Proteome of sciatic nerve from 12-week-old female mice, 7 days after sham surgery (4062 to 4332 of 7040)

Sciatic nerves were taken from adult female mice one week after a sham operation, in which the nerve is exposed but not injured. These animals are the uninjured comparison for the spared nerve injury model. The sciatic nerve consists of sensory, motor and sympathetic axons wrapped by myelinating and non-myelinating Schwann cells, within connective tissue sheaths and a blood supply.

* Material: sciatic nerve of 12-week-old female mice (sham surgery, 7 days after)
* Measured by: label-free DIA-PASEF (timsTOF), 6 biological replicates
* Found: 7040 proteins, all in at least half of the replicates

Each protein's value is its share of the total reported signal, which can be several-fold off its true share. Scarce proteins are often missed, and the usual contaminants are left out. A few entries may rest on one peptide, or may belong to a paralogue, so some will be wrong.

Gene	Description	Amount (ppm)	Seen in
Rgs3	Regulator of G-protein signaling 3	21	6/6
Vps35l	VPS35 endosomal protein-sorting factor-like	21	6/6
Map2k7	Dual specificity mitogen-activated protein kinase kinase 7	21	5/6
Tmem167a	Protein kish-A	21	4/6
Inppl1	Phosphatidylinositol 3,4,5-trisphosphate 5-phosphatase 2	21	5/6
Gys1	Glycogen [starch] synthase, muscle	21	6/6
Eif2b1	Translation initiation factor eIF2B subunit alpha	21	6/6
Cmtm4	CKLF-like MARVEL transmembrane domain-containing protein 4	21	5/6
Saraf	Store-operated calcium entry-associated regulatory factor	21	5/6
Nup88	Nuclear pore complex protein Nup88	21	6/6
Aatk	Serine/threonine-protein kinase LMTK1	21	6/6
Nudt16	U8 snoRNA-decapping enzyme	21	6/6
Tmem63a	Mechanosensitive cation channel TMEM63A	21	6/6
Prpf40a	Pre-mRNA-processing factor 40 homolog A	21	6/6
Plcg1	1-phosphatidylinositol 4,5-bisphosphate phosphodiesterase gamma-1	21	6/6
Ik	Protein Red	21	6/6
Plrg1	Pleiotropic regulator 1	21	6/6
Masp2	Mannan-binding lectin serine protease 2	21	5/6
Farp2	FERM, ARHGEF and pleckstrin domain-containing protein 2	21	6/6
Adamtsl4	ADAMTS-like protein 4	21	6/6
Limd2	LIM domain-containing protein 2	21	6/6
Septin4	Septin-4	21	6/6
Syne3	Nesprin-3	21	6/6
Osgep	tRNA N6-adenosine threonylcarbamoyltransferase	21	5/6
Pawr	PRKC apoptosis WT1 regulator protein	21	6/6
Pik3r1	Phosphatidylinositol 3-kinase regulatory subunit alpha	21	6/6
Gprc5b	G-protein coupled receptor family C group 5 member B	21	6/6
Akap10	A-kinase anchor protein 10, mitochondrial	21	5/6
Ivns1abp	Influenza virus NS1A-binding protein homolog	21	6/6
Trex1	Three-prime repair exonuclease 1	21	6/6
Apba1	Amyloid-beta A4 precursor protein-binding family A member 1	21	5/6
Gla	Alpha-galactosidase A	21	6/6
Nbea	Neurobeachin	21	5/6
Capn6	Calpain-6	21	5/6
Gar1	H/ACA ribonucleoprotein complex subunit 1	21	6/6
Mfn1	Mitofusin-1	21	6/6
Caskin2	Caskin-2	21	6/6
Armcx3	Armadillo repeat-containing X-linked protein 3	20	6/6
Selenot	Thioredoxin reductase-like selenoprotein T	20	6/6
Retreg3	Reticulophagy regulator 3	20	6/6
Lrrfip2	Leucine-rich repeat flightless-interacting protein 2	20	6/6
Egfl8	Epidermal growth factor-like protein 8	20	6/6
Uqcc2	Ubiquinol-cytochrome c reductase complex assembly factor 2	20	5/6
Ppie	Peptidyl-prolyl cis-trans isomerase E	20	6/6
Mrps34	Small ribosomal subunit protein mS34	20	5/6
Chkb	Choline/ethanolamine kinase	20	6/6
Cstf3	Cleavage stimulation factor subunit 3	20	6/6
Ppp2r1b	Serine/threonine-protein phosphatase 2A 65 kDa regulatory subunit A beta isoform	20	6/6
Hip1r	Huntingtin-interacting protein 1-related protein	20	6/6
Ada	Adenosine deaminase	20	6/6
Fhip2a	FHF complex subunit HOOK interacting protein 2A	20	6/6
Plscr4	Phospholipid scramblase 4	20	6/6
Yjefn3	YjeF N-terminal domain-containing protein 3	20	6/6
Smyd5	Protein-lysine N-trimethyltransferase SMYD5	20	6/6
Tars2	Threonine--tRNA ligase, mitochondrial	20	6/6
Mfsd1	Lysosomal dipeptide transporter MFSD1	20	6/6
Glrx5	Glutaredoxin-related protein 5, mitochondrial	20	6/6
Ocrl	Inositol polyphosphate 5-phosphatase OCRL	20	6/6
Rnmt	mRNA cap guanine-N(7) methyltransferase	20	6/6
Mertk	Tyrosine-protein kinase Mer	20	6/6
Rilpl1	RILP-like protein 1	20	6/6
C1ra/C1rb	Complement C1r-A subcomponent	20	6/6
Itsn2	Intersectin-2	20	6/6
Lrrc40	Leucine-rich repeat-containing protein 40	20	6/6
Cnot8	CCR4-NOT transcription complex subunit 8	20	3/6
Arhgef40	Rho guanine nucleotide exchange factor 40	20	6/6
Wdr6	tRNA (34-2'-O)-methyltransferase regulator WDR6	20	6/6
Tubg1/Tubg2	Tubulin gamma-1 chain	20	6/6
Timp2	Metalloproteinase inhibitor 2	20	5/6
Mta3	Metastasis-associated protein MTA3	20	5/6
Thoc1	THO complex subunit 1	20	6/6
Selenos	Selenoprotein S	20	6/6
Dlg4	Disks large homolog 4	20	6/6
Crygs	Gamma-crystallin S	20	6/6
Commd9	COMM domain-containing protein 9	20	6/6
Sfrp1	Secreted frizzled-related protein 1	20	6/6
Tor3a	Torsin-3A	20	5/6
Abca1	Phospholipid-transporting ATPase ABCA1	20	5/6
Fads2	Acyl-CoA 6-desaturase	20	5/6
Ncf4	Neutrophil cytosol factor 4	20	6/6
Aktip	AKT-interacting protein	20	6/6
Cdc73	Parafibromin	20	6/6
Abcf3	ATP-binding cassette sub-family F member 3	20	6/6
Mybpc2	Myosin-binding protein C, fast-type	20	5/6
Ankrd13a	Ankyrin repeat domain-containing protein 13A	20	6/6
Map3k4	Mitogen-activated protein kinase kinase kinase 4	20	6/6
Ube2j1	Ubiquitin-conjugating enzyme E2 J1	20	5/6
Sync	Syncoilin	20	6/6
Dnmt1	DNA (cytosine-5)-methyltransferase 1	20	6/6
Ssc5d	Soluble scavenger receptor cysteine-rich domain-containing protein SSC5D	20	5/6
Plscr1	Phospholipid scramblase 1	20	5/6
Dpp9	Dipeptidyl peptidase 9	20	6/6
Trim56	E3 ubiquitin-protein ligase TRIM56	20	6/6
Nudt12	NAD-capped RNA hydrolase NUDT12	20	6/6
Usp12/Usp46	Ubiquitin carboxyl-terminal hydrolase 12	20	6/6
Mrps5	Small ribosomal subunit protein uS5m	20	5/6
Scarb1	Scavenger receptor class B member 1	20	5/6
Smarca4	SWI/SNF-related matrix-associated actin-dependent regulator of chromatin subfamily A member 4	20	6/6
Apba3	Amyloid-beta A4 precursor protein-binding family A member 3	20	4/6
Nubp2	Cytosolic Fe-S cluster assembly factor NUBP2	20	6/6
Fibp	Acidic fibroblast growth factor intracellular-binding protein	20	5/6
Hycc1	Hyccin	20	6/6
Ampd3	AMP deaminase 3	20	6/6
Ythdf3	YTH domain-containing family protein 3	20	6/6
Smpd2	Sphingomyelin phosphodiesterase 2	20	6/6
Sipa1l2	Signal-induced proliferation-associated 1-like protein 2	20	6/6
Trappc1	Trafficking protein particle complex subunit 1	20	6/6
Supt4h1a/Supt4h1b	Transcription elongation factor SPT4-A	20	6/6
Armc8	Armadillo repeat-containing protein 8	20	6/6
Ehhadh	Peroxisomal bifunctional enzyme	20	5/6
Specc1	Cytospin-B	20	6/6
Arih2	E3 ubiquitin-protein ligase ARIH2	20	5/6
Nrp2	Neuropilin-2	20	6/6
Tns2	Tensin-2	20	6/6
Snph	Syntaphilin	20	6/6
Ptn	Pleiotrophin	20	5/6
Kbtbd11	Kelch repeat and BTB domain-containing protein 11	20	6/6
Dock10	Dedicator of cytokinesis protein 10	20	5/6
Suox	Sulfite oxidase, mitochondrial	20	6/6
Fuca1	Tissue alpha-L-fucosidase	20	6/6
Tbxas1	Thromboxane-A synthase	20	6/6
Akap13	A-kinase anchor protein 13	20	6/6
Arpp19/Ensa	cAMP-regulated phosphoprotein 19	20	6/6
Nt5dc3	5'-nucleotidase domain-containing protein 3	20	6/6
Soat1	Sterol O-acyltransferase 1	20	5/6
Hgfac	Hepatocyte growth factor activator serine protease	20	6/6
Clic6	Chloride intracellular channel protein 6	20	6/6
Cln8	Protein CLN8	20	5/6
Dock6	Dedicator of cytokinesis protein 6	20	6/6
Galnt16	Polypeptide N-acetylgalactosaminyltransferase 16	20	6/6
Slc20a2	Sodium-dependent phosphate transporter 2	20	5/6
Mrpl12	Large ribosomal subunit protein bL12m	20	6/6
Cyb5r2	NADH-cytochrome b5 reductase 2	19	6/6
Znf326	DBIRD complex subunit ZNF326	19	6/6
Epb41l4b	Band 4.1-like protein 4B	19	6/6
Dapk3	Death-associated protein kinase 3	19	6/6
Ly6c1	Lymphocyte antigen 6C1	19	5/6
Coro2b	Coronin-2B	19	6/6
Casq2	Calsequestrin-2	19	6/6
Nrip2	Nuclear receptor-interacting protein 2	19	6/6
Ralbp1	RalA-binding protein 1	19	5/6
Ppp1r8	Nuclear inhibitor of protein phosphatase 1	19	6/6
Slc36a2	Proton-coupled amino acid transporter 2	19	5/6
Gipc1	PDZ domain-containing protein GIPC1	19	6/6
Syt11	Synaptotagmin-11	19	5/6
Hdac2	Histone deacetylase 2	19	5/6
Gna14	Guanine nucleotide-binding protein subunit alpha-14	19	6/6
Pard3	Partitioning defective 3 homolog	19	6/6
Pigk	GPI-anchor transamidase	19	6/6
Ccdc50	Coiled-coil domain-containing protein 50	19	5/6
Rbsn	Rabenosyn-5	19	5/6
Inpp5f	Phosphatidylinositide phosphatase SAC2	19	6/6
Frg1	Protein FRG1	19	5/6
Dph5	Diphthine methyl ester synthase	19	5/6
Nxf1	Nuclear RNA export factor 1	19	6/6
Thoc2	THO complex subunit 2	19	6/6
Nelfb	Negative elongation factor B	19	6/6
Tmbim1	Protein lifeguard 3	19	5/6
Oscp1	Protein OSCP1	19	6/6
Rfk	Riboflavin kinase	19	5/6
Ubr3	E3 ubiquitin-protein ligase UBR3	19	6/6
Bud31	Protein BUD31 homolog	19	5/6
Tecpr1	Tectonin beta-propeller repeat-containing protein 1	19	6/6
Parp9	Protein mono-ADP-ribosyltransferase PARP9	19	6/6
Toe1	Target of EGR1 protein 1	19	4/6
Ankrd44	Serine/threonine-protein phosphatase 6 regulatory ankyrin repeat subunit B	19	6/6
Xpot	Exportin-T	19	6/6
Mia2	Melanoma inhibitory activity protein 2	19	5/6
Smad5	Mothers against decapentaplegic homolog 5	19	3/6
Optn	Optineurin	19	6/6
Pds5a	Sister chromatid cohesion protein PDS5 homolog A	19	6/6
Ptp4a2	Protein tyrosine phosphatase type IVA 2	19	5/6
Sdr39u1	Epimerase family protein SDR39U1	19	5/6
Afap1	Actin filament-associated protein 1	19	6/6
Il16	Pro-interleukin-16	19	6/6
Nanp	N-acylneuraminate-9-phosphatase	19	5/6
Abhd11	sn-1-specific diacylglycerol lipase ABHD11	19	6/6
Rbm22	Pre-mRNA-splicing factor RBM22	19	5/6
Rps19bp1	Active regulator of SIRT1	19	5/6
Uqcc1	Ubiquinol-cytochrome c reductase complex assembly factor 1	19	6/6
Mvb12a	Multivesicular body subunit 12A	19	5/6
Tspan14	Tetraspanin-14	19	6/6
Wwox	WW domain-containing oxidoreductase	19	6/6
Gorasp1	Golgi reassembly-stacking protein 1	19	6/6
Klc4	Kinesin light chain 4	19	6/6
Tbce	Tubulin-specific chaperone E	19	6/6
Evc2	Limbin	19	5/6
Slc25a35	Solute carrier family 25 member 35	19	6/6
Tspan9	Tetraspanin-9	19	5/6
Aars2	Alanine--tRNA ligase, mitochondrial	19	4/6
Aqr	RNA helicase aquarius	19	6/6
Ndrg3	Protein NDRG3	19	6/6
Evi5	Ecotropic viral integration site 5 protein	19	6/6
Syne2	Nesprin-2	19	6/6
Aimp2	Aminoacyl tRNA synthase complex-interacting multifunctional protein 2	19	5/6
Nfatc2	Nuclear factor of activated T-cells, cytoplasmic 2	19	6/6
Naa35	N-alpha-acetyltransferase 35, NatC auxiliary subunit	19	6/6
Dhx29	ATP-dependent RNA helicase DHX29	19	6/6
Ache	Acetylcholinesterase	19	5/6
Ptpn12	Tyrosine-protein phosphatase non-receptor type 12	19	6/6
Tfip11	Tuftelin-interacting protein 11	19	5/6
Retnla	Resistin-like alpha	19	6/6
Ccnl1	Cyclin-L1	19	4/6
Exosc5	Exosome complex component RRP46	19	6/6
Abi2	Abl interactor 2	19	5/6
Tor4a	Torsin-4A	19	5/6
Gatad2b	Transcriptional repressor p66-beta	19	6/6
Yap1	Transcriptional coactivator YAP1	19	6/6
Parvb	Beta-parvin	19	6/6
Loxl2	Lysyl oxidase homolog 2	19	6/6
Rps6kb2	Ribosomal protein S6 kinase beta-2	19	4/6
Pex3	Peroxisomal biogenesis factor 3	19	6/6
Fmn2	Formin-2	19	6/6
Ikbkb	Inhibitor of nuclear factor kappa-B kinase subunit beta	19	6/6
Notch2	Neurogenic locus notch homolog protein 2	19	6/6
Rpa3	Replication protein A 14 kDa subunit	19	6/6
Rhbdf2	Inactive rhomboid protein 2	19	5/6
Washc1	WASH complex subunit 1	19	5/6
Tbcel	Tubulin-specific chaperone cofactor E-like protein	19	6/6
Pdxp	Chronophin	19	6/6
Sfxn5	Sideroflexin-5	19	5/6
Rpia	Ribose-5-phosphate isomerase	19	6/6
Ablim2	Actin-binding LIM protein 2	19	6/6
Ptx3	Pentraxin-related protein PTX3	19	5/6
Alox5	Polyunsaturated fatty acid 5-lipoxygenase	19	5/6
Ash2l	Set1/Ash2 histone methyltransferase complex subunit ASH2	19	6/6
Pkhd1l1	Fibrocystin-L	19	4/6
Trio	Triple functional domain protein	19	6/6
Prrc2a	Protein PRRC2A	19	6/6
Ttc5	Tetratricopeptide repeat protein 5	19	6/6
Reep3	Receptor expression-enhancing protein 3	19	5/6
Cap2	Adenylyl cyclase-associated protein 2	19	6/6
Mpeg1	Macrophage-expressed gene 1 protein	19	6/6
Cox20	Cytochrome c oxidase assembly protein COX20, mitochondrial	19	6/6
Prpf31	U4/U6 small nuclear ribonucleoprotein Prp31	19	6/6
Pdlim3	PDZ and LIM domain protein 3	19	6/6
Acp2	Lysosomal acid phosphatase	19	6/6
Aldh1b1	Aldehyde dehydrogenase X, mitochondrial	19	6/6
Ang	Angiogenin	19	4/6
Ganc	Neutral alpha-glucosidase C	19	5/6
Specc1l	Cytospin-A	19	6/6
Lyplal1	Lysophospholipase-like protein 1	19	6/6
Pxk	PX domain-containing protein kinase-like protein	19	6/6
Stag1	Cohesin subunit SA-1	19	5/6
Abhd6	Monoacylglycerol lipase ABHD6	19	6/6
Rap1gap	Rap1 GTPase-activating protein 1	19	6/6
Sh3d19	SH3 domain-containing protein 19	19	6/6
Tgtp1/Tgtp2	T-cell-specific guanine nucleotide triphosphate-binding protein 1	19	6/6
Sco2	Protein SCO2 homolog, mitochondrial	19	5/6
Mrpl16	Large ribosomal subunit protein uL16m	19	5/6
Cers4	Ceramide synthase 4	19	5/6
Sh3bp1	SH3 domain-binding protein 1	19	6/6
Golga2	Golgin subfamily A member 2	19	6/6
Vti1a	Vesicle transport through interaction with t-SNAREs homolog 1A	18	6/6
Vnn1	Pantetheinase	18	6/6
Mib1	E3 ubiquitin-protein ligase MIB1	18	6/6
Enpp3	Ectonucleotide pyrophosphatase/phosphodiesterase family member 3	18	6/6
Iglc2/Iglc3	Ig lambda-2 chain C region	18	6/6
Atp2a3	Sarcoplasmic/endoplasmic reticulum calcium ATPase 3	18	6/6
Hgsnat	Heparan-alpha-glucosaminide N-acetyltransferase	18	6/6
Kif1b	Kinesin-like protein KIF1B	18	5/6
Sdf2l1	Stromal cell-derived factor 2-like protein 1	18	5/6
Als2	Alsin	18	6/6
Gbp6	Guanylate-binding protein 6	18	6/6
Hykk	Hydroxylysine kinase	18	5/6
Isy1	Pre-mRNA-splicing factor ISY1 homolog	18	6/6
Itgb8	Integrin beta-8	18	6/6
Nadk2	NAD kinase 2, mitochondrial	18	6/6
Lsm14a	Protein LSM14 homolog A	18	5/6
Rtn4ip1	NAD(P)H oxidoreductase RTN4IP1, mitochondrial	18	5/6
Pdcl	Phosducin-like protein	18	5/6